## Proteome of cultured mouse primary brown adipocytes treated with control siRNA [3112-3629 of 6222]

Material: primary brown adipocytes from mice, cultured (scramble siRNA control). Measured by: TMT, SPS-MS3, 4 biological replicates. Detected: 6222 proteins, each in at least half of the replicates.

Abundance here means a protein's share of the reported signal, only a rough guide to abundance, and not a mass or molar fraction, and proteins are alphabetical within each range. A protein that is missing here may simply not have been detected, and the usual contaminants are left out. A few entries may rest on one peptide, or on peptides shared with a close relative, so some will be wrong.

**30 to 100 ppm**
Abcb6 ATP-binding cassette sub-family B member 6
Ablim1 Actin-binding LIM protein 1
Acbd6 Acyl-CoA-binding domain-containing protein 6
Acp2 Lysosomal acid phosphatase
Actr10 Actin-related protein 10
Actr1b Beta-centractin
Adam17 Disintegrin and metalloproteinase domain-containing protein 17
Adcy9 Adenylate cyclase type 9
Adipoq Adiponectin
Agfg2 Arf-GAP domain and FG repeat-containing protein 2
Ago4 Protein argonaute-4
Ahnak2 AHNAK nucleoprotein 2
Akr7a2 Aflatoxin B1 aldehyde reductase member 2
Aktip AKT-interacting protein
Aldh1a1 Aldehyde dehydrogenase 1A1
Alg3 Dol-P-Man:Man(5)GlcNAc(2)-PP-Dol alpha-1,3-mannosyltransferase
Anapc2 Anaphase-promoting complex subunit 2
Ankrd54 Ankyrin repeat domain-containing protein 54
Anp32a Acidic leucine-rich nuclear phosphoprotein 32 family member A
Anp32e Acidic leucine-rich nuclear phosphoprotein 32 family member E
Ap2s1 AP-2 complex subunit sigma
Apoe Apolipoprotein E
Apoo MICOS complex subunit Mic26
Arf5 ADP-ribosylation factor 5
Arf6 ADP-ribosylation factor 6
Arhgef6 Rho guanine nucleotide exchange factor 6
Arhgef7 Rho guanine nucleotide exchange factor 7
Arid1b AT-rich interactive domain-containing protein 1B
Arl5a ADP-ribosylation factor-like protein 5A
Armc1 Armadillo repeat-containing protein 1
Armc10 Armadillo repeat-containing protein 10
Armh3 Armadillo-like helical domain-containing protein 3
Arrb1 Beta-arrestin-1
Arsa Arylsulfatase A
Aspscr1 Tether containing UBX domain for GLUT4
Atg12 Ubiquitin-like protein ATG12
Atg4b Cysteine protease
Atl1 Atlastin-1
Atox1 Copper transport protein ATOX1
Atp11a Phospholipid-transporting ATPase IH
Atp5if1 ATPase inhibitor, mitochondrial
Atp6v0d1 V-type proton ATPase subunit d 1
Atp7a Copper-transporting ATPase 1
Atp9a Probable phospholipid-transporting ATPase IIA
Atpsckmt ATP synthase subunit C lysine N-methyltransferase
Aup1 Lipid droplet-regulating VLDL assembly factor AUP1
Bag4 BAG family molecular chaperone regulator 4
Baz1a Bromodomain adjacent to zinc finger domain protein 1A
Bnip1 Vesicle transport protein SEC20
Brap BRCA1-associated protein
Brcc3 Lys-63-specific deubiquitinase BRCC36
Btf3 Transcription factor BTF3
Cab39l Calcium-binding protein 39-like
Cacna2d1 Voltage-dependent calcium channel subunit alpha-2/delta-1
Capg Capping protein (Actin filament), gelsolin-like
Cask Peripheral plasma membrane protein CASK
Cavin3 Caveolae-associated protein 3
Ccdc12 Coiled-coil domain-containing protein 12
Ccdc124 Coiled-coil domain-containing protein 124
Ccdc80 Coiled-coil domain-containing protein 80
Ccdc93 Coiled-coil domain-containing protein 93
Cd44 CD44 antigen
Cd47 Leukocyte surface antigen CD47
Cdc40 Pre-mRNA-processing factor 17
Cdc42bpg Serine/threonine-protein kinase MRCK gamma
Cdk11b Cyclin-dependent kinase 11B
Cdk12 Cyclin-dependent kinase 12
Cdk13 Cyclin-dependent kinase 13
Cdk16 Cyclin-dependent kinase 16
Cdk5rap1 Mitochondrial tRNA methylthiotransferase CDK5RAP1
Cemip Cell migration-inducing and hyaluronan-binding protein
Cept1 Choline/ethanolaminephosphotransferase 1
Ces1f Carboxylesterase 1F
Chd2 Chromodomain-helicase-DNA-binding protein 2
Chd8 Chromodomain-helicase-DNA-binding protein 8
Chmp7 Charged multivesicular body protein 7
Clcc1 Chloride channel CLIC-like protein 1
Clip2 CAP-Gly domain-containing linker protein 2
Cnn3 Calponin-3
Cnot2 CCR4-NOT transcription complex subunit 2
Cnot6l CCR4-NOT transcription complex subunit 6-like
Cnot8 CCR4-NOT transcription complex subunit 8
Cnpy4 Protein canopy homolog 4
Coa5 Cytochrome c oxidase assembly factor 5
Coa6 Cytochrome c oxidase assembly factor 6 homolog
Col4a2 Collagen alpha-2(IV) chain
Col5a2 Collagen alpha-2(V) chain
Commd10 COMM domain-containing protein 10
Comt Catechol O-methyltransferase
Coq10b Coenzyme Q-binding protein COQ10 homolog B, mitochondrial
Coro1a Coronin-1A
Cox11 Cytochrome c oxidase assembly protein COX11, mitochondrial
Cox16 Cytochrome c oxidase assembly protein COX16 homolog, mitochondrial
Cox19 Cytochrome c oxidase assembly protein COX19
Cox6c Cytochrome c oxidase subunit 6C
Cox7a1 Cytochrome c oxidase subunit 7A1, mitochondrial
Cox7a2l Cytochrome c oxidase subunit 7A2-like, mitochondrial
Cpsf4 Cleavage and polyadenylation-specificity factor subunit 4
Cstf3 Cleavage stimulation factor subunit 3
Ctcf Transcriptional repressor CTCF
Cuta Protein CutA
Cybc1 Cytochrome b-245 chaperone 1
Cyp2d22 Cytochrome P450 CYP2D22
Daam2 Disheveled-associated activator of morphogenesis 2
Daxx Death domain-associated protein 6
Dazap1 DAZ-associated protein 1
Dclk1 Serine/threonine-protein kinase DCLK1
Dcp1a mRNA-decapping enzyme 1A
Dctn6 Dynactin subunit 6
Ddx24 ATP-dependent RNA helicase DDX24
Ddx52 Probable ATP-dependent RNA helicase DDX52
Decr2 Peroxisomal 2,4-dienoyl-CoA reductase [(3E)-enoyl-CoA-producing]
Dennd5b DENN domain-containing protein 5B
Dennd6a Protein DENND6A
Dera Deoxyribose-phosphate aldolase
Dhcr7 7-dehydrocholesterol reductase
Dhx32 Putative pre-mRNA-splicing factor ATP-dependent RNA helicase DHX32
Dhx37 DEAH (Asp-Glu-Ala-His) box polypeptide 37
Diablo Diablo IAP-binding mitochondrial protein
Dmap1 DNA methyltransferase 1-associated protein 1
Dnaaf10 Dynein axonemal assembly factor 10
Dnajc16 DnaJ homolog subfamily C member 16
Dnase2 Deoxyribonuclease-2-alpha
Dpp8 Dipeptidyl peptidase 8
Drap1 Dr1-associated corepressor
Dus3l tRNA-dihydrouridine(47) synthase [NAD(P)(+)]-like
Dyrk1a Dual specificity tyrosine-phosphorylation-regulated kinase 1A
Ebf2 Transcription factor COE2
Eefsec Selenocysteine-specific elongation factor
Ei24 Etoposide-induced protein 2.4
Eif2d Eukaryotic translation initiation factor 2D
Eif2s3x Eukaryotic translation initiation factor 2 subunit 3, X-linked
Eif6 Eukaryotic translation initiation factor 6
Ell RNA polymerase II elongation factor ELL
Elp4 Elongator complex protein 4
Elp5 Elongator complex protein 5
Emb Embigin
Emc4 ER membrane protein complex subunit 4
Emilin1 EMILIN-1
Eml2 Echinoderm microtubule-associated protein-like 2
Enah Protein enabled homolog
Enoph1 Enolase-phosphatase E1
Epm2aip1 EPM2A-interacting protein 1
Eri3 ERI1 exoribonuclease 3
Ethe1 Persulfide dioxygenase ETHE1, mitochondrial
Exoc6b Exocyst complex component 6B
Ext2 Exostosin-2
Fads1 Acyl-CoA (8-3)-desaturase
Fahd2a Oxaloacetate tautomerase Fahd2a, mitochondrial
Faim Fas apoptotic inhibitory molecule 1
Fam120c Constitutive coactivator of PPAR-gamma-like protein 2
Fam3a Protein FAM3A
Fam50a Protein FAM50A
Fam76a Protein FAM76A
Fbxl20 F-box/LRR-repeat protein 20
Fbxo3 F-box only protein 3
Fcho2 F-BAR domain only protein 2
Fhip2a FHF complex subunit HOOK interacting protein 2A
Fkbpl FK506-binding protein-like
Fto Alpha-ketoglutarate-dependent dioxygenase FTO
Galm Galactose mutarotase
Galnt7 N-acetylgalactosaminyltransferase 7
Gclm Glutamate--cysteine ligase regulatory subunit
Gcsh Glycine cleavage system H protein, mitochondrial
Gfus GDP-L-fucose synthase
Gga3 ADP-ribosylation factor-binding protein GGA3
Ggps1 Geranylgeranyl pyrophosphate synthase
Gldc Glycine dehydrogenase (decarboxylating), mitochondrial
Gle1 mRNA export factor GLE1
Glrx5 Glutaredoxin-related protein 5, mitochondrial
Glt8d1 Glycosyltransferase 8 domain-containing protein 1
Gm2a Ganglioside GM2 activator
Gm55359 Predicted gene, 55359
Gmppb Mannose-1-phosphate guanylyltransferase catalytic subunit beta
Gnai1 Guanine nucleotide-binding protein G(i) subunit alpha-1
Gnb2 Guanine nucleotide-binding protein G(I)/G(S)/G(T) subunit beta-2
Gnb4 Guanine nucleotide-binding protein subunit beta-4
Gne Bifunctional UDP-N-acetylglucosamine 2-epimerase/N-acetylmannosamine kinase
Gorasp1 Golgi reassembly-stacking protein 1
Gpr107 Protein GPR107
Grn Progranulin
Gtf2h2 General transcription factor IIH subunit 2
Haus4 HAUS augmin-like complex subunit 4
Hdac10 Polyamine deacetylase HDAC10
Hdhd3 Haloacid dehalogenase-like hydrolase domain-containing protein 3
Hebp1 Heme-binding protein 1
Heph Hephaestin
Herc2 E3 ubiquitin-protein ligase HERC2
Hexim1 Protein HEXIM1
Hfe Hereditary hemochromatosis protein homolog
Hif1an Hypoxia-inducible factor 1-alpha inhibitor
Hnrnph1 Heterogeneous nuclear ribonucleoprotein H
Hs2st1 Heparan sulfate 2-O-sulfotransferase 1
Hspa12a Heat shock 70 kDa protein 12A
Hspbp1 Hsp70-binding protein 1
Htra2 Serine protease HTRA2, mitochondrial
Htra3 Serine protease HTRA3
Hycc2 Hyccin 2
Hykk Hydroxylysine kinase
Ibtk Inhibitor of Bruton tyrosine kinase
Ifi211 Interferon-activable protein 211
Ifit1 Antiviral innate immune response effector IFIT1
Ift25 Intraflagellar transport protein 25 homolog
Impact Protein IMPACT
Inf2 Inverted formin-2
Ints4 Integrator complex subunit 4
Ipo8 Importin-8
Irak4 Interleukin-1 receptor-associated kinase 4
Ireb2 Iron-responsive element-binding protein 2
Irf2bp1 Interferon regulatory factor 2-binding protein 1
Irgm1 Immunity-related GTPase family M protein 1
Irs1 Insulin receptor substrate 1
Itm2b Integral membrane protein 2B
Itprid2 Protein ITPRID2
Itsn2 Intersectin-2
Jpt1 Jupiter microtubule associated homolog 1
Jpt2 Jupiter microtubule associated homolog 2
Katnal1 Katanin p60 ATPase-containing subunit A-like 1
Katnb1 Katanin p80 WD40 repeat-containing subunit B1
Kctd3 BTB/POZ domain-containing protein KCTD3
Kdm5c Lysine-specific demethylase 5C
Kif21a Kinesin-like protein KIF21A
Klc2 Kinesin light chain 2
Kntc1 Kinetochore-associated protein 1
Kpna6 Importin subunit alpha-7
Lamp1 Lysosome-associated membrane glycoprotein 1
Lancl1 Glutathione S-transferase LANCL1
Lbr Delta(14)-sterol reductase LBR
Lgals3bp Galectin-3-binding protein
Lrch3 DISP complex protein LRCH3
Ly75 Lymphocyte antigen 75
Lypla1 Acyl-protein thioesterase 1
Maea E3 ubiquitin-protein transferase MAEA
Maip1 m-AAA protease-interacting protein 1, mitochondrial
Manea Glycoprotein endo-alpha-1,2-mannosidase
Map2k4 Dual specificity mitogen-activated protein kinase kinase 4
Mapk8ip3 C-Jun-amino-terminal kinase-interacting protein 3
Mast4 Microtubule-associated serine/threonine-protein kinase 4
Mdp1 Magnesium-dependent phosphatase 1
Med24 Mediator of RNA polymerase II transcription subunit 24
Memo1 Protein MEMO1
Mettl17 Ribosome assembly protein METTL17, mitochondrial
Mid1ip1 Mid1-interacting protein 1
Mif4gd MIF4G domain-containing protein
Mink1 Misshapen-like kinase 1
Mlkl Mixed lineage kinase domain-like protein
Mrpl14 Large ribosomal subunit protein uL14m
Mrpl20 Large ribosomal subunit protein bL20m
Mrpl32 Large ribosomal subunit protein bL32m
Mrpl33 Large ribosomal subunit protein bL33m
Mrps11 Small ribosomal subunit protein uS11m
Mrps17 Small ribosomal subunit protein uS17m
Mrps18a Large ribosomal subunit protein mL66
Mrps33 Small ribosomal subunit protein mS33
Mrto4 mRNA turnover protein 4 homolog
Msh2 DNA mismatch repair protein Msh2
Msrb2 Methionine-R-sulfoxide reductase B2, mitochondrial
Mta3 Metastasis-associated protein MTA3
Mterf4 Transcription termination factor 4, mitochondrial
Mtg2 Mitochondrial ribosome-associated GTPase 2
Mtm1 Myotubularin
Mtmr3 Phosphatidylinositol-3,5-bisphosphate 3-phosphatase MTMR3
Mvd Diphosphomevalonate decarboxylase
Mxra7 Matrix-remodeling-associated protein 7
Myadm Myeloid-associated differentiation marker
Myh1 Myosin-1
Myl12b Myosin regulatory light chain 12B
Mylk Myosin light chain kinase, smooth muscle
Myo19 Unconventional myosin-XIX
Nap1l1 Nucleosome assembly protein 1-like 1
Nbeal1 Neurobeachin-like 1
Ndc1 Nucleoporin NDC1
Ndufa3 NADH dehydrogenase [ubiquinone] 1 alpha subcomplex subunit 3
Ndufa4l2 NADH dehydrogenase [ubiquinone] 1 alpha subcomplex subunit 4-like 2
Necap2 Adaptin ear-binding coat-associated protein 2
Negr1 Neuronal growth regulator 1
Nek6 Serine/threonine-protein kinase Nek6
Nf1 Neurofibromin
Nhp2 H/ACA ribonucleoprotein complex subunit 2
Noc3l Nucleolar complex protein 3 homolog
Noct Nocturnin
Nol10 Nucleolar protein 10
Nol8 Nucleolar protein 8
Nop9 Nucleolar protein 9
Npc1 NPC intracellular cholesterol transporter 1
Npl N-acetylneuraminate lyase
Nqo1 NAD(P)H dehydrogenase [quinone] 1
Nras GTPase NRas
Nsun4 5-cytosine rRNA methyltransferase NSUN4
Nsun6 tRNA (cytosine(72)-C(5))-methyltransferase NSUN6
Nt5c3a Cytosolic 5'-nucleotidase 3A
Nubp1 Cytosolic Fe-S cluster assembly factor NUBP1
Nucb2 Nucleobindin-2
Nucks1 Nuclear ubiquitous casein and cyclin-dependent kinase substrate 1
Nudt16 U8 snoRNA-decapping enzyme
Oga Protein O-GlcNAcase
Ogdhl Ogdhl protein
Osbpl2 Oxysterol-binding protein-related protein 2
Otulin Ubiquitin thioesterase otulin
P10404 MLV-related proviral Env polyprotein
P3h4 Endoplasmic reticulum protein SC65
Pak1ip1 p21-activated protein kinase-interacting protein 1
Palld Palladin
Pals1 Protein PALS1
Pank3 Pantothenate kinase 3
Parp9 Protein mono-ADP-ribosyltransferase PARP9
Pcbd2 Pterin-4-alpha-carbinolamine dehydratase 2
Pcmtd1 Protein-L-isoaspartate O-methyltransferase domain-containing protein 1
Pdcd5 Programmed cell death protein 5
Pdcd6 Programmed cell death protein 6
Pdcl Phosducin-like protein
Pde6d Retinal rod rhodopsin-sensitive cGMP 3',5'-cyclic phosphodiesterase subunit delta
Pde8a High affinity cAMP-specific and IBMX-insensitive 3',5'-cyclic phosphodiesterase 8A
Pdpr Pyruvate dehydrogenase phosphatase regulatory subunit, mitochondrial
Pes1 Pescadillo homolog
Pex6 Peroxisomal ATPase PEX6
Pfdn2 Prefoldin subunit 2
Pfkfb2 6-phosphofructo-2-kinase/fructose-2,6-bisphosphatase 2
Pgghg Protein-glucosylgalactosylhydroxylysine glucosidase
Pggt1b Geranylgeranyl transferase type-1 subunit beta
Pgpep1 Pyroglutamyl-peptidase 1
Phf6 PHD finger protein 6
Piezo1 Piezo-type mechanosensitive ion channel component
Pigt GPI-anchor transamidase component PIGT
Pigu GPI-anchor transamidase component PIGU
Pik3c3 Phosphatidylinositol 3-kinase catalytic subunit type 3
Pik3r1 Phosphatidylinositol 3-kinase regulatory subunit alpha
Pip4p1 Type 1 phosphatidylinositol 4,5-bisphosphate 4-phosphatase
Pkp2 Plakophilin-2
Pla2g6 85/88 kDa calcium-independent phospholipase A2
Pmm1 Phosphomannomutase 1
Pmvk Phosphomevalonate kinase
Poglut1 Protein O-glucosyltransferase 1
Polg DNA polymerase subunit gamma-1
Polr2m DNA-directed RNA polymerase II subunit GRINL1A
Pomp Proteasome maturation protein
Pon2 Serum paraoxonase/arylesterase 2
Pop4 Ribonuclease P protein subunit p29
Ppm1f Protein phosphatase 1F
Ppp1ca Serine/threonine-protein phosphatase PP1-alpha catalytic subunit
Ppp1r3d Protein phosphatase 1, regulatory subunit 3D
Prcp Lysosomal Pro-X carboxypeptidase
Prkab1 5'-AMP-activated protein kinase subunit beta-1
Prkdc DNA-dependent protein kinase catalytic subunit
Prpf38a Pre-mRNA-splicing factor 38A
Prpsap2 Phosphoribosyl pyrophosphate synthase-associated protein 2
Psme3ip1 PSME3-interacting protein
Psmg2 Proteasome assembly chaperone 2
Ptdss1 Phosphatidylserine synthase 1
Ptgs1 Prostaglandin G/H synthase 1
Ptpn14 Tyrosine-protein phosphatase non-receptor type 14
Pvr Poliovirus receptor
Pxdn Peroxidasin homolog
Q8BN57 Protein C3orf33 homolog
Q91WE4 UPF0729 protein C18orf32 homolog
Q9CRC3 UPF0235 protein C15orf40 homolog
Rab35 Ras-related protein Rab-35
Rae1 mRNA export factor
Rap2b Ras-related protein Rap-2b
Rap2c Ras-related protein Rap-2c
Raver1 Ribonucleoprotein PTB-binding 1
Rbm22 Pre-mRNA-splicing factor RBM22
Rbmx2 RNA-binding motif protein, X-linked 2
Rdh11 Retinol dehydrogenase 11
Reep6 Receptor expression-enhancing protein 6
Rere Arginine-glutamic acid dipeptide repeats protein
Rexo4 RNA exonuclease 4
Rfc2 Replication factor C subunit 2
Rhog Rho-related GTP-binding protein RhoG
Rilpl1 RILP-like protein 1
Rimoc1 RAB7A-interacting MON1-CCZ1 complex subunit 1
Rmc1 Regulator of MON1-CCZ1 complex
Rmdn2 Regulator of microtubule dynamics protein 2
Rngtt mRNA-capping enzyme
Rps20 Small ribosomal subunit protein uS10
Rps27 Small ribosomal subunit protein eS27
Rps28 Small ribosomal subunit protein eS28
Rreb1 Ras-responsive element-binding protein 1
Rrp1b Ribosomal RNA processing protein 1 homolog B
Rsbn1 Lysine-specific demethylase 9
RtcA RNA 3'-terminal phosphate cyclase
S100a13 Protein S100-A13
Saraf Store-operated calcium entry-associated regulatory factor
Sc5d Lathosterol oxidase
Scaf4 SR-related and CTD-associated factor 4
Scamp1 Secretory carrier-associated membrane protein 1
Scamp2 Secretory carrier-associated membrane protein 2
Sccpdh Saccharopine dehydrogenase-like oxidoreductase
Scfd2 Sec1 family domain-containing protein 2
Scly Selenocysteine lyase
Sco1 Protein SCO1 homolog, mitochondrial
Scrib Protein scribble homolog
Sdf2l1 Stromal cell-derived factor 2-like protein 1
Sdf4 45 kDa calcium-binding protein
Sdhd Succinate dehydrogenase [ubiquinone] cytochrome b small subunit, mitochondrial
Sdsl Serine dehydratase-like
Selenot Thioredoxin reductase-like selenoprotein T
Senp3 Sentrin-specific protease 3
Serpinb8 Serpin B8
Serpinb9 Leukocyte elastase inhibitor
Sfn 14-3-3 protein sigma
Sh2b2 SH2B adapter protein 2
Sidt2 SID1 transmembrane family member 2
Sirpa Tyrosine-protein phosphatase non-receptor type substrate 1
Slc1a3 Excitatory amino acid transporter 1
Slc1a4 Neutral amino acid transporter A
Slc25a39 Mitochondrial glutathione transporter SLC25A39
Slc38a10 Solute carrier family 38 member 10
Slc39a7 Zinc transporter SLC39A7
Slc44a3 Choline transporter-like protein 3
Slc49a4 Solute carrier family 49 member 4
Slc7a5 Large neutral amino acids transporter small subunit 1
Slit3 Slit homolog 3 protein
Smap Small acidic protein
Smarcd2 SWI/SNF-related matrix-associated actin-dependent regulator of chromatin subfamily D member 2
Smndc1 Survival of motor neuron-related-splicing factor 30
Smyd5 Protein-lysine N-trimethyltransferase SMYD5
Sncg Gamma-synuclein
Snupn Snurportin-1
Snx21 Sorting nexin-21
Spryd7 SPRY domain-containing protein 7
Sptlc1 Serine palmitoyltransferase 1
Srpk2 SRSF protein kinase 2
Ssr3 Translocon-associated protein subunit gamma
St7 Suppressor of tumorigenicity 7 protein
Stag1 Cohesin subunit SA-1
Stat2 Signal transducer and activator of transcription 2
Stau2 Double-stranded RNA-binding protein Staufen homolog 2
Stmn1 Stathmin
Strip1 Striatin-interacting protein 1
Sts Steryl-sulfatase
Stx5 Syntaxin-5
Sumf2 Inactive C-alpha-formylglycine-generating enzyme 2
Swap70 Switch-associated protein 70
Synj2bp Synaptojanin-2-binding protein
Synrg Synergin gamma
Tank TRAF family member-associated NF-kappa-B activator
Taok3 Serine/threonine-protein kinase TAO3
Tapbp Tapasin
Tbc1d17 TBC1 domain family member 17
Tbl1x F-box-like/WD repeat-containing protein TBL1X
Tcaf2 TRPM8 channel-associated factor 2
Tcf25 Ribosome quality control complex subunit TCF25
Tdg G/T mismatch-specific thymine DNA glycosylase
Tdrkh Tudor and KH domain-containing protein
Tfip11 Tuftelin-interacting protein 11
Tfpi Tissue factor pathway inhibitor
Tha1 L-threonine aldolase
Thnsl1 Threonine synthase-like 1
Thoc3 THO complex subunit 3
Timm17a Mitochondrial import inner membrane translocase subunit Tim17-A
Timmdc1 Complex I assembly factor TIMMDC1, mitochondrial
Tk2 Thymidine kinase 2, mitochondrial
Tle3 Transducin-like enhancer protein 3
Tmed9 Transmembrane emp24 domain-containing protein 9
Tmem106b Transmembrane protein 106B
Tmem109 Voltage-gated monoatomic cation channel TMEM109
Tmem126a Transmembrane protein 126A
Tmem165 Putative divalent cation/proton antiporter TMEM165
Tmem181a Transmembrane protein 181A
Tmem245 Transmembrane protein 245
Tmem30a Cell cycle control protein 50A
Tmem45b Transmembrane protein 45B
Tmem70 Transmembrane protein 70, mitochondrial
Tmx1 Thioredoxin-related transmembrane protein 1
Tnpo2 Transportin-2
Tns2 Tensin-2
Tox4 TOX high mobility group box family member 4
Tpd52 Tumor protein D52
Trappc2 Trafficking protein particle complex subunit 2
Trappc9 Trafficking protein particle complex subunit 9
Trim47 E3 ubiquitin-protein ligase TRIM47
Trmt6 tRNA (adenine(58)-N(1))-methyltransferase non-catalytic subunit TRM6
Trrap Transformation/transcription domain-associated protein
Tspan18 Tetraspanin-18
Tsr2 Pre-rRNA-processing protein TSR2 homolog
Ttc3 E3 ubiquitin-protein ligase TTC3
Tubb5 Tubulin beta-5 chain
Tubgcp2 Gamma-tubulin complex component 2
Txnip Thioredoxin-interacting protein
Uba7 Ubiquitin-like modifier-activating enzyme 7
Ube2i SUMO-conjugating enzyme UBC9
Ube3b Ubiquitin-protein ligase E3B
Ubl7 Ubiquitin-like protein 7
Ubqln4 Ubiquilin-4
Ubxn7 UBX domain-containing protein 7
Ufsp1 Ufm1-specific protease 1
Upf2 Regulator of nonsense transcripts 2
Uqcc4 Ubiquinol-cytochrome c reductase complex assembly factor 4
Uqcr10 Cytochrome b-c1 complex subunit 9
Uqcrh Cytochrome b-c1 complex subunit 6, mitochondrial
Urgcp Up-regulator of cell proliferation
Urod Uroporphyrinogen decarboxylase
Use1 Vesicle transport protein USE1
Usp38 Ubiquitin carboxyl-terminal hydrolase 38
Utp20 Small subunit processome component 20 homolog
Uvrag UV radiation resistance-associated protein
Vamp7 Vesicle-associated membrane protein 7
Vamp8 Vesicle-associated membrane protein 8
Vps33b Vacuolar protein sorting-associated protein 33B
Vta1 Vacuolar protein sorting-associated protein VTA1 homolog
Vti1a Vesicle transport through interaction with t-SNAREs homolog 1A
Wapl Wings apart-like protein homolog
Wbp4 WW domain-binding protein 4
Wdr12 Ribosome biogenesis protein WDR12
Wdr5 WD repeat-containing protein 5
Wdr6 tRNA (34-2'-O)-methyltransferase regulator WDR6
Wwox WW domain-containing oxidoreductase
Xrcc1 DNA repair protein XRCC1
Yipf6 Protein YIPF6
Ythdc2 3'-5' RNA helicase YTHDC2
Ythdf2 YTH domain-containing family protein 2
Yy1 Transcriptional repressor protein YY1
Zbtb8os Protein archease
Zc3h7b Zinc finger CCCH type-containing 7B
Znf330 Zinc finger protein 330
Znf800 Zinc finger protein 800
Zng1 Zinc-regulated GTPase metalloprotein activator 1